== Cavia porcellus PRPF3, PWI domain-containing protein ==

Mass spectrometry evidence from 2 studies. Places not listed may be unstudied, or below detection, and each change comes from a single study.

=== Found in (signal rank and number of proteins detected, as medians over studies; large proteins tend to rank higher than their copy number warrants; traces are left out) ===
- retina; rank 760 of 6600 (1 study)
- choroid; rank 2100 of 6700 (1 study)
- sclera; rank 2100 of 6100 (1 study)

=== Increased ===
- left ventricle free wall of guinea pig hearts | aortic constriction plus isoproterenol heart failure vs sham control | 1.6x (n=4)